## rapA, RNA polymerase-associated protein RapA in Pseudomonas aeruginosa [Q9HYT6]

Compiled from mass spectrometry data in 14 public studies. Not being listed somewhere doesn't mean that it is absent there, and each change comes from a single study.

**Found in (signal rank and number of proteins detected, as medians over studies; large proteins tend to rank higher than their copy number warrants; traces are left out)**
* cultured cells (Pseudomonas aeruginosa with Pseudomonas phage WCHPA-P1): no. 190 of 3400 (1 study)
* cultured cells (Pseudomonas aeruginosa with Pseudomonas phage phiKZ): no. 330 of 3000 (2 studies, 280 to 370)
* cultured cells: no. 770 of 2800 (11 studies, middle half 440 to 840)
* intracellular in epithelial cells (Pseudomonas aeruginosa with Homo sapiens): no. 1000 of 4200 (1 study)

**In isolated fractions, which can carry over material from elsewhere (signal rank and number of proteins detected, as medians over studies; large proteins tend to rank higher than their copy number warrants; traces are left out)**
* cultured cells, soluble fraction: no. 500 of 2200 (1 study)